BT_3579 – Topoisomerase IV subunit A, Bacteroides thetaiotaomicron

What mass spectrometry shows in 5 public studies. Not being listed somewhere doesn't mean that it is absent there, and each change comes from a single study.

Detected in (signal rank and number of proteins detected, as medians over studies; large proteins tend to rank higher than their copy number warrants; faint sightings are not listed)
• cultured cells | rank 680 of 1900 (4 studies, 530 to 780)
• cultured cells (Bacteroides thetaiotaomicron with Agathobacter rectalis) | rank 820 of 2000 (1 study)

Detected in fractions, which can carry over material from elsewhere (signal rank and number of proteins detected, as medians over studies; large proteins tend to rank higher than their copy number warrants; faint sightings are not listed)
• cultured cells, membranes | rank 900 of 3200 (1 study)